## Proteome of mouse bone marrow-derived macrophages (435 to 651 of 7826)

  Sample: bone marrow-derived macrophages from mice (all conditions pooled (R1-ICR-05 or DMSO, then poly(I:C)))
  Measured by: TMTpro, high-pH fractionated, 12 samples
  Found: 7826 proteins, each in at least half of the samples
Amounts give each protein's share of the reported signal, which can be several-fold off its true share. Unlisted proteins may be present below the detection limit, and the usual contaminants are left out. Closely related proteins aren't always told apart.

| rank | gene | description | abundance (%) |
| --- | --- | --- | --- |
| 435 | Pitpna | Phosphatidylinositol transfer protein alpha isoform | 0.043 |
| 436 | Dars1 | Aspartate--tRNA ligase, cytoplasmic | 0.043 |
| 437 | Fkbp4 | Peptidyl-prolyl cis-trans isomerase FKBP4 | 0.043 |
| 438 | Lyz2 | Lysozyme C-2 | 0.043 |
| 439 | Ywhah | 14-3-3 protein eta | 0.043 |
| 440 | Pls3 | Plastin-3 | 0.043 |
| 441 | Cnot1 | CCR4-NOT transcription complex subunit 1 | 0.043 |
| 442 | Smarca5 | SWI/SNF-related matrix-associated actin-dependent regulator of chromatin subfamily A member 5 | 0.042 |
| 443 | Atic | Bifunctional purine biosynthesis protein ATIC | 0.042 |
| 444 | Nckap1l | Nck-associated protein 1-like | 0.042 |
| 445 | Fyb1 | FYN-binding protein 1 | 0.042 |
| 446 | Stk10 | Serine/threonine-protein kinase 10 | 0.042 |
| 447 | Psma6 | Proteasome subunit alpha type-6 | 0.042 |
| 448 | Ndufs1 | NADH-ubiquinone oxidoreductase 75 kDa subunit, mitochondrial | 0.042 |
| 449 | Rangap1 | Ran GTPase-activating protein 1 | 0.042 |
| 450 | Eif2s1 | Eukaryotic translation initiation factor 2 subunit 1 | 0.042 |
| 451 | Washc2 | WASH complex subunit 2 | 0.042 |
| 452 | Nampt | Nicotinamide phosphoribosyltransferase | 0.042 |
| 453 | Hnrnpd | Heterogeneous nuclear ribonucleoprotein D0 | 0.042 |
| 454 | Nars1 | Asparagine--tRNA ligase, cytoplasmic | 0.042 |
| 455 | Txn | Thioredoxin | 0.042 |
| 456 | Copg1 | Coatomer subunit gamma-1 | 0.042 |
| 457 | Gda | Guanine deaminase | 0.042 |
| 458 | Atp6v1h | V-type proton ATPase subunit H | 0.042 |
| 459 | Gripap1 | GRIP1-associated protein 1 | 0.042 |
| 460 | Cdc5l | Cell division cycle 5-like protein | 0.042 |
| 461 | Washc5 | WASH complex subunit 5 | 0.042 |
| 462 | Ctsz | Cathepsin Z | 0.042 |
| 463 | Tpd52 | Tumor protein D52 | 0.041 |
| 464 | Shtn1 | Shootin-1 | 0.041 |
| 465 | Hnrnpa1 | Heterogeneous nuclear ribonucleoprotein A1 | 0.041 |
| 466 | Pgm1 | Phosphoglucomutase-1 | 0.041 |
| 467 | Uba2 | SUMO-activating enzyme subunit 2 | 0.041 |
| 468 | Ktn1 | Kinectin | 0.041 |
| 469 | Sod1 | Superoxide dismutase [Cu-Zn] | 0.041 |
| 470 | Znfx1 | NFX1-type zinc finger-containing protein 1 | 0.041 |
| 471 | Atxn2l | Ataxin-2-like protein | 0.041 |
| 472 | Mia3 | Transport and Golgi organization protein 1 homolog | 0.041 |
| 473 | Snx6 | Sorting nexin-6 | 0.041 |
| 474 | Erp29 | Endoplasmic reticulum resident protein 29 | 0.041 |
| 475 | Nup98 | Nuclear pore complex protein Nup98-Nup96 | 0.041 |
| 476 | Pfas | Phosphoribosylformylglycinamidine synthase | 0.041 |
| 477 | Thoc2 | THO complex subunit 2 | 0.041 |
| 478 | Hmgb1 | High mobility group protein B1 | 0.041 |
| 479 | Psmd12 | 26S proteasome non-ATPase regulatory subunit 12 | 0.041 |
| 480 | Uso1 | General vesicular transport factor p115 | 0.041 |
| 481 | Tufm | Elongation factor Tu, mitochondrial | 0.04 |
| 482 | Pnp | Purine nucleoside phosphorylase | 0.04 |
| 483 | H1-5 | Histone H1.5 | 0.04 |
| 484 | Nomo1 | BOS complex subunit NOMO1 | 0.04 |
| 485 | Pa2g4 | Proliferation-associated protein 2G4 | 0.04 |
| 486 | Rpl19 | Large ribosomal subunit protein eL19 | 0.04 |
| 487 | Abcf1 | ATP-binding cassette sub-family F member 1 | 0.04 |
| 488 | Vdac3 | Non-selective voltage-gated ion channel VDAC3 | 0.04 |
| 489 | Bcap31 | B-cell receptor-associated protein 31 | 0.04 |
| 490 | Taok3 | Serine/threonine-protein kinase TAO3 | 0.04 |
| 491 | Ahcy | Adenosylhomocysteinase | 0.04 |
| 492 | Erap1 | Endoplasmic reticulum aminopeptidase 1 | 0.04 |
| 493 | Psma3 | Proteasome subunit alpha type-3 | 0.04 |
| 494 | Gpd2 | Glycerol-3-phosphate dehydrogenase, mitochondrial | 0.04 |
| 495 | Acaa2 | 3-ketoacyl-CoA thiolase, mitochondrial | 0.04 |
| 496 | Slc25a5 | ADP/ATP translocase 2 | 0.04 |
| 497 | Tpt1 | Translationally-controlled tumor protein | 0.04 |
| 498 | Stom | Stomatin | 0.04 |
| 499 | Synj1 | Synaptojanin-1 | 0.04 |
| 500 | Ppp2r1a | Serine/threonine-protein phosphatase 2A 65 kDa regulatory subunit A alpha isoform | 0.04 |
| 501 | Ap2b1 | AP-2 complex subunit beta | 0.04 |
| 502 | Lamp2 | Lysosome-associated membrane glycoprotein 2 | 0.04 |
| 503 | Oas3 | 2'-5'-oligoadenylate synthase 3 | 0.04 |
| 504 | Ifi204 | Interferon-activable protein 204 | 0.04 |
| 505 | Coro7 | Coronin-7 | 0.04 |
| 506 | Fh | Fumarate hydratase, mitochondrial | 0.04 |
| 507 | Elmo1 | Engulfment and cell motility protein 1 | 0.04 |
| 508 | Spag9 | C-Jun-amino-terminal kinase-interacting protein 4 | 0.039 |
| 509 | Ascc3 | Activating signal cointegrator 1 complex subunit 3 | 0.039 |
| 510 | Sars1 | Serine--tRNA ligase, cytoplasmic | 0.039 |
| 511 | Blvra | Biliverdin reductase A | 0.039 |
| 512 | Rps17 | Small ribosomal subunit protein eS17 | 0.039 |
| 513 | Sec23ip | SEC23-interacting protein | 0.039 |
| 514 | Itgb1 | Integrin beta-1 | 0.039 |
| 515 | Usp7 | Ubiquitin carboxyl-terminal hydrolase 7 | 0.039 |
| 516 | Myo1e | Unconventional myosin-Ie | 0.039 |
| 517 | Ddost | Dolichyl-diphosphooligosaccharide--protein glycosyltransferase 48 kDa subunit | 0.039 |
| 518 | Arpc5 | Actin-related protein 2/3 complex subunit 5 | 0.039 |
| 519 | Aacs | Acetoacetyl-CoA synthetase | 0.039 |
| 520 | Lbr | Delta(14)-sterol reductase LBR | 0.039 |
| 521 | Tor1aip1 | Torsin-1A-interacting protein 1 | 0.039 |
| 522 | Rab1a | Ras-related protein Rab-1A | 0.039 |
| 523 | Golga3 | Golgin subfamily A member 3 | 0.039 |
| 524 | Man2a1 | Alpha-mannosidase 2 | 0.039 |
| 525 | Rpl8 | Large ribosomal subunit protein uL2 | 0.039 |
| 526 | Srsf1 | Serine/arginine-rich splicing factor 1 | 0.039 |
| 527 | Psme1 | Proteasome activator complex subunit 1 | 0.039 |
| 528 | Nucb1 | Nucleobindin-1 | 0.039 |
| 529 | Hexb | Beta-hexosaminidase subunit beta | 0.039 |
| 530 | Arhgdib | Rho GDP-dissociation inhibitor 2 | 0.039 |
| 531 | Cyfip1 | Cytoplasmic FMR1-interacting protein 1 | 0.039 |
| 532 | Mcm5 | DNA replication licensing factor MCM5 | 0.039 |
| 533 | Rpl13a | Large ribosomal subunit protein uL13 | 0.039 |
| 534 | Trap1 | Heat shock protein 75 kDa, mitochondrial | 0.039 |
| 535 | Nasp | Nuclear autoantigenic sperm protein | 0.038 |
| 536 | Inppl1 | Phosphatidylinositol 3,4,5-trisphosphate 5-phosphatase 2 | 0.038 |
| 537 | Arap1 | Arf-GAP with Rho-GAP domain, ANK repeat and PH domain-containing protein 1 | 0.038 |
| 538 | Hist1h2af | Histone H2A type 1-F | 0.038 |
| 539 | Pi4ka | Phosphatidylinositol 4-kinase alpha | 0.038 |
| 540 | Ehd1 | EH domain-containing protein 1 | 0.038 |
| 541 | Gpnmb | Transmembrane glycoprotein NMB | 0.038 |
| 542 | Sh3gl1 | Endophilin-A2 | 0.038 |
| 543 | Apaf1 | Apoptotic protease-activating factor 1 | 0.038 |
| 544 | Atrx | Transcriptional regulator ATRX | 0.038 |
| 545 | Hmgb2 | High mobility group protein B2 | 0.038 |
| 546 | Acat1 | Acetyl-CoA acetyltransferase, mitochondrial | 0.038 |
| 547 | Mta2 | Metastasis-associated protein MTA2 | 0.038 |
| 548 | Pnn | Pinin | 0.038 |
| 549 | Hp1bp3 | Heterochromatin protein 1-binding protein 3 | 0.038 |
| 550 | Dnm2 | Dynamin-2 | 0.038 |
| 551 | Kars1 | Lysine--tRNA ligase | 0.038 |
| 552 | Rpl28 | Large ribosomal subunit protein eL28 | 0.038 |
| 553 | Lrpap1 | Alpha-2-macroglobulin receptor-associated protein | 0.038 |
| 554 | Mcm7 | DNA replication licensing factor MCM7 | 0.038 |
| 555 | Polr2b | DNA-directed RNA polymerase II subunit RPB2 | 0.038 |
| 556 | Psmc2 | 26S proteasome regulatory subunit 7 | 0.038 |
| 557 | Hcfc1 | Host cell factor 1 | 0.038 |
| 558 | Eef1d | Elongation factor 1-delta | 0.038 |
| 559 | Snx1 | Sorting nexin-1 | 0.038 |
| 560 | Gsr | Glutathione reductase, mitochondrial | 0.038 |
| 561 | Rbm25 | RNA-binding protein 25 | 0.038 |
| 562 | Prkar1a | cAMP-dependent protein kinase type I-alpha regulatory subunit | 0.038 |
| 563 | Txnrd1 | Thioredoxin reductase 1, cytoplasmic | 0.038 |
| 564 | Cpne3 | Copine-3 | 0.038 |
| 565 | Ppib | Peptidyl-prolyl cis-trans isomerase B | 0.038 |
| 566 | Supt5h | Transcription elongation factor SPT5 | 0.038 |
| 567 | Wnk1 | Serine/threonine-protein kinase WNK1 | 0.037 |
| 568 | Eef1b | Elongation factor 1-beta | 0.037 |
| 569 | Cep170 | Centrosomal protein of 170 kDa | 0.037 |
| 570 | Dnm1l | Dynamin-1-like protein | 0.037 |
| 571 | Atp1a3 | Sodium/potassium-transporting ATPase subunit alpha-3 | 0.037 |
| 572 | Ahsa1 | Activator of 90 kDa heat shock protein ATPase homolog 1 | 0.037 |
| 573 | Blmh | Bleomycin hydrolase | 0.037 |
| 574 | Lima1 | LIM domain and actin-binding protein 1 | 0.037 |
| 575 | Septin9 | Septin-9 | 0.037 |
| 576 | Opa1 | Dynamin-like GTPase OPA1, mitochondrial | 0.037 |
| 577 | Plekho2 | Pleckstrin homology domain-containing family O member 2 | 0.037 |
| 578 | Nolc1 | Nucleolar and coiled-body phosphoprotein 1 | 0.037 |
| 579 | Ap2a1 | AP-2 complex subunit alpha-1 | 0.037 |
| 580 | Psmc4 | 26S proteasome regulatory subunit 6B | 0.037 |
| 581 | Rpl17 | Large ribosomal subunit protein uL22 | 0.037 |
| 582 | Psma1 | Proteasome subunit alpha type-1 | 0.037 |
| 583 | Rpl10 | Large ribosomal subunit protein uL16 | 0.037 |
| 584 | Septin2 | Septin-2 | 0.037 |
| 585 | Tubb5 | Tubulin beta-5 chain | 0.037 |
| 586 | Gnai2 | Guanine nucleotide-binding protein G(i) subunit alpha-2 | 0.037 |
| 587 | Rplp0 | Large ribosomal subunit protein uL10 | 0.037 |
| 588 | Rps5 | Small ribosomal subunit protein uS7 | 0.037 |
| 589 | Pak2 | Serine/threonine-protein kinase PAK 2 | 0.037 |
| 590 | Tomm70 | Mitochondrial import receptor subunit TOM70 | 0.037 |
| 591 | Rps13 | Small ribosomal subunit protein uS15 | 0.037 |
| 592 | Zzef1 | Zinc finger ZZ-type and EF-hand domain-containing protein 1 | 0.037 |
| 593 | Rps7 | Small ribosomal subunit protein eS7 | 0.036 |
| 594 | Gcc2 | GRIP and coiled-coil domain-containing protein 2 | 0.036 |
| 595 | Abce1 | ATP-binding cassette sub-family E member 1 | 0.036 |
| 596 | Ranbp1 | Ran-specific GTPase-activating protein | 0.036 |
| 597 | Psmc6 | 26S proteasome regulatory subunit 10B | 0.036 |
| 598 | Arhgef6 | Rho guanine nucleotide exchange factor 6 | 0.036 |
| 599 | Thop1 | Thimet oligopeptidase | 0.036 |
| 600 | Galnt7 | N-acetylgalactosaminyltransferase 7 | 0.036 |
| 601 | Acap2 | Arf-GAP with coiled-coil, ANK repeat and PH domain-containing protein 2 | 0.036 |
| 602 | Eftud2 | 116 kDa U5 small nuclear ribonucleoprotein component | 0.036 |
| 603 | Sucla2 | Succinate--CoA ligase [ADP-forming] subunit beta, mitochondrial | 0.036 |
| 604 | Ap1g1 | AP-1 complex subunit gamma-1 | 0.036 |
| 605 | Vps35l | VPS35 endosomal protein-sorting factor-like | 0.036 |
| 606 | Nucb2 | Nucleobindin-2 | 0.036 |
| 607 | Eif4g2 | Eukaryotic translation initiation factor 4 gamma 2 | 0.036 |
| 608 | Ube2l3 | Ubiquitin-conjugating enzyme E2 L3 | 0.036 |
| 609 | Nop56 | Nucleolar protein 56 | 0.036 |
| 610 | Arpc4 | Actin-related protein 2/3 complex subunit 4 | 0.036 |
| 611 | Aco1 | Cytoplasmic aconitate hydratase | 0.036 |
| 612 | Atp5po | ATP synthase peripheral stalk subunit OSCP, mitochondrial | 0.036 |
| 613 | U2surp | U2 snRNP-associated SURP motif-containing protein | 0.036 |
| 614 | Pds5b | Sister chromatid cohesion protein PDS5 homolog B | 0.035 |
| 615 | Rpl23a | Large ribosomal subunit protein uL23 | 0.035 |
| 616 | Cul1 | Cullin-1 | 0.035 |
| 617 | Nipbl | Nipped-B-like protein | 0.035 |
| 618 | Man2b1 | Lysosomal alpha-mannosidase | 0.035 |
| 619 | Dhx29 | ATP-dependent RNA helicase DHX29 | 0.035 |
| 620 | Rpsa | Small ribosomal subunit protein uS2 | 0.035 |
| 621 | Niban1 | Protein Niban 1 | 0.035 |
| 622 | Tpm3 | Tropomyosin alpha-3 chain | 0.035 |
| 623 | Ddx19a | ATP-dependent RNA helicase DDX19A | 0.035 |
| 624 | Rufy1 | RUN and FYVE domain-containing protein 1 | 0.035 |
| 625 | Ctsa | Lysosomal protective protein | 0.035 |
| 626 | Kif11 | Kinesin-like protein KIF11 | 0.035 |
| 627 | Ctnnd1 | Catenin delta-1 | 0.035 |
| 628 | Eif5 | Eukaryotic translation initiation factor 5 | 0.035 |
| 629 | Idh3a | Isocitrate dehydrogenase [NAD] subunit alpha, mitochondrial | 0.035 |
| 630 | Hsd17b12 | Very-long-chain 3-oxoacyl-CoA reductase | 0.035 |
| 631 | Gusb | Beta-glucuronidase | 0.035 |
| 632 | Hspa4l | Heat shock 70 kDa protein 4L | 0.035 |
| 633 | Cstb | Cystatin-B | 0.035 |
| 634 | Got1 | Aspartate aminotransferase, cytoplasmic | 0.035 |
| 635 | Psmd6 | 26S proteasome non-ATPase regulatory subunit 6 | 0.035 |
| 636 | Tmod3 | Tropomodulin-3 | 0.035 |
| 637 | Rpl24 | Large ribosomal subunit protein eL24 | 0.035 |
| 638 | Coro1b | Coronin-1B | 0.035 |
| 639 | Rbpj | Recombining binding protein suppressor of hairless | 0.035 |
| 640 | S100a6 | Protein S100-A6 | 0.035 |
| 641 | Hexa | Beta-hexosaminidase subunit alpha | 0.035 |
| 642 | Hmox2 | Heme oxygenase 2 | 0.034 |
| 643 | Ruvbl2 | RuvB-like 2 | 0.034 |
| 644 | Arhgap1 | Rho GTPase-activating protein 1 | 0.034 |
| 645 | Ap2m1 | AP-2 complex subunit mu | 0.034 |
| 646 | Rpl32 | Large ribosomal subunit protein eL32 | 0.034 |
| 647 | Eif4h | Eukaryotic translation initiation factor 4H | 0.034 |
| 648 | Lpxn | Leupaxin | 0.034 |
| 649 | Ifih1 | Interferon-induced helicase C domain-containing protein 1 | 0.034 |
| 650 | Lnpep | Leucyl-cystinyl aminopeptidase | 0.034 |
| 651 | Lmnb2 | Lamin-B2 | 0.034 |